# PWWP2B – PWWP domain-containing protein 2B in Homo sapiens

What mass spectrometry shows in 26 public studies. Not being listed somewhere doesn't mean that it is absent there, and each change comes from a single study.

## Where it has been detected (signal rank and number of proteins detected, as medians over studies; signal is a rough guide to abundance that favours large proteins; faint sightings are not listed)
- PSN1 cells: no. 3100 of 8900 (1 study)
- LNCaP cells: no. 4600 of 8800 (1 study)
- D283 Med cells: no. 5400 of 9600 (1 study)
- LS1034 cells: no. 5000 of 7900 (1 study)
- MCF7 cells: no. 5100 of 7400 (2 studies, 3900 to 6200)
- KBM-7 cells: no. 5200 of 7500 (1 study)
- Merkel cell carcinoma xenograft tumor (Homo sapiens with Mus musculus): no. 7100 of 11000 (1 study)

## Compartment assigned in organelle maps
- nucleus: NCI-H1568 cells, NCI-H1975 cells, NCI-H2009 cells, NCI-H727 cells

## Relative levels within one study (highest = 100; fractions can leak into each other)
- autonomic ganglia cancer cell lines 100, bone cancer cell lines 45, esophagus cancer cell lines 39, pancreas cancer cell lines 37, down to kidney cancer cell lines 17
- SK-BR-3 cells 100, HCC1937 cells 79, MCF7 cells 66, LCC2 cells 64, down to BT-549 cells 44
- HCC38 cells 100, MCF7 cells 86, HCC1419 cells 74, T47D cells 74, down to MDA-MB-157 cells 42
- SUM185PE cells 100, HCC1937 cells 85, HCC1599 cells 73, HCC2157 cells 66, down to BT-549 cells 45
- ALL-PO cells 100, 380 cells 83, Kasumi-10 cells 76, TALL-104 cells 70, down to PF-382 cells 35

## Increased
- human HT-1080 fibrosarcoma cells; RSL3 vs vehicle (DMSO): 1.4-fold (n=3)
- human induced pluripotent stem cells differentiated into keratinocytes in culture; day 17 of differentiation vs day 0: 1.7-fold (n=5)
- human MCF7 breast cancer cells; long-term estrogen-deprived (LTED) cells in their own estrogen-free medium vs parental cells in normal medium: 1.5-fold (n=3)
- human MDA-MB-231 breast cancer cells; WEHI-092 (10 µM, 24 h) vs DMSO: 1.5-fold (n=5)
- human MDA-MB-231 breast cancer cells; WEHI-092 (24 h) vs DMSO: 1.5-fold (n=5)
- human OPM2 multiple myeloma cells; 3 nM carfilzomib (16 h) vs DMSO: 1.4-fold (n=3)

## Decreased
- primary B cells isolated from human peripheral blood and cultured; EBV infection (4 days) vs uninfected: 1.5-fold (n=3)
- primary B cells isolated from human peripheral blood and cultured; EBV infection (7 days) vs uninfected: 1.9-fold (n=3)
- primary B cells isolated from human peripheral blood and cultured; EBV infection (14 days) vs uninfected: 2.8-fold (n=3)
- primary B cells isolated from human peripheral blood and cultured; EBV infection (28 days) vs uninfected: 2.7-fold (n=3)
- human LNCaP cells; compound T (48 h) vs DMSO: 1.6-fold (n=3)
- human SKBR3 cells; 10-fold excess cysteine vs complete medium (24 h): 1.7-fold (n=3)
- human SU-DHL-6 diffuse large B cell lymphoma cells; DOT1L inhibitor plus EZH2 inhibitor vs DMSO: 2.1-fold (n=4)

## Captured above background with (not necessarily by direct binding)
- anti-FLAG pull-downs from human HAP1 cells; HDAC1-FLAG pull-down vs control pull-down: quantified only in HDAC1-FLAG (n=3)

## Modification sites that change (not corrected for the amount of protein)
- S206 phosphorylation (Q6NUJ5): human NCI-H358 lung cancer cells; MRTX1257 (24 h) vs DMSO: 1.5-fold lower (n=4)
- S206 phosphorylation (Q6NUJ5): human skin-derived mast cells cultured from skin; SCF (30 min) vs untreated: 4.4-fold higher (n=3)
- S206 phosphorylation (Q6NUJ5): human skin-derived mast cells cultured from foreskin tissue; SCF (30 min) vs untreated: 4.4-fold higher (n=3)
- S250 phosphorylation (Q6NUJ5): human DLD-1 cells; 10% serum (10 min) vs untreated: 1.9-fold higher (n=4)
- S250 phosphorylation (Q6NUJ5): human PANC-1 pancreatic carcinoma cells; vvDD-IL2 vaccinia virus infection vs mock: 1.4-fold lower (n=4)
- S60 phosphorylation (Q6NUJ5): human MIA PaCa-2 cells; 10% serum (10 min) vs untreated: 1.8-fold lower (n=4)
- S60 phosphorylation (Q6NUJ5): human ML-1 cells; 10% serum (10 min) vs untreated: 1.7-fold lower (n=4)
- S84 phosphorylation (Q6NUJ5): human cardiac myocytes (HCM) in culture; 10% serum (10 min) vs untreated: 41-fold lower (n=4)